== TG 12:0_36:1 ==

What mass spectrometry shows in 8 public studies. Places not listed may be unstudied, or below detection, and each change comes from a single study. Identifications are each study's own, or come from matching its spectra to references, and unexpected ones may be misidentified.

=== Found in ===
  blood plasma (Homo sapiens)	3 studies
  blood serum (Homo sapiens)	1 study
  MCF-7 cells (Homo sapiens)	1 study
  T-47D cells (Homo sapiens)	1 study
  A549 cells (Homo sapiens)	1 study
  bone marrow-derived macrophages (Mus musculus)	1 study
  white adipose tissue (Myotis lucifugus)	1 study

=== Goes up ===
  bone marrow-derived macrophages from male C57BL/6J mice; TLR2 ligand (48 h) vs untreated: 2.3x (n=4)
  bone marrow-derived macrophages from male C57BL/6J mice; TLR3 ligand (48 h) vs untreated: 3.7x (n=4)
  bone marrow-derived macrophages from male C57BL/6J mice; TLR4 ligand (48 h) vs untreated: 7x (n=4)
  bone marrow-derived macrophages from male C57BL/6J mice; TLR7 ligand (48 h) vs untreated: 2.7x (n=4); this study has 5 more such comparisons
  bone marrow-derived macrophages differentiated in culture from C57BL/6J mice; TLR3 ligand (48 h) vs untreated: 1.7x (n=4)
  bone marrow-derived macrophages differentiated in culture from C57BL/6J mice; TLR4 ligand (48 h) vs untreated: 3.2x (n=4)
  bone marrow-derived macrophages differentiated in culture from C57BL/6J mice; TLR7 ligand (48 h) vs untreated: 2.3x (n=4)
  bone marrow-derived macrophages differentiated in culture from C57BL/6J mice; TLR9 ligand (48 h) vs untreated: 2x (n=4)
  bone marrow-derived macrophages from C57BL/6J mice; TLR2 ligand (48 h) vs untreated, wild type: 1.7x (n=4)
  bone marrow-derived macrophages from C57BL/6J mice; TLR3 ligand (48 h) vs untreated, wild type: 2.1x (n=3)
  bone marrow-derived macrophages from C57BL/6J mice; TLR4 ligand (48 h) vs untreated, wild type: 2.4x (n=4)
  bone marrow-derived macrophages from C57BL/6J mice; TLR3 ligand (48 h) vs untreated, TRIF knockout: 1.8x (n=4)
  bone marrow-derived macrophages from C57BL/6J mice, wild-type; TLR3 ligand vs untreated: 5.3x (n=4)
  bone marrow-derived macrophages from C57BL/6J mice, wild-type; TLR4 ligand vs untreated: 2.7x (n=4)
  bone marrow-derived macrophages from C57BL/6J mice, wild-type; TLR4 ligand plus interferon-gamma vs untreated: 11x (n=4)
  human MCF-7 breast cancer cells; giredestrant (1 nM, 7 days) vs DMSO: 1.7x (n=4)
  human MCF-7 breast cancer cells; giredestrant plus palbociclib (7 days) vs DMSO: 3.5x (n=4)

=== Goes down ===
  human T-47D breast cancer cells; giredestrant (1 nM, 7 days) vs DMSO: 2.3x (n=4)
  human T-47D breast cancer cells; palbociclib (200 nM, 7 days) vs DMSO: 1.6x (n=4)
  human T-47D breast cancer cells; giredestrant plus palbociclib (7 days) vs DMSO: 3.6x (n=4)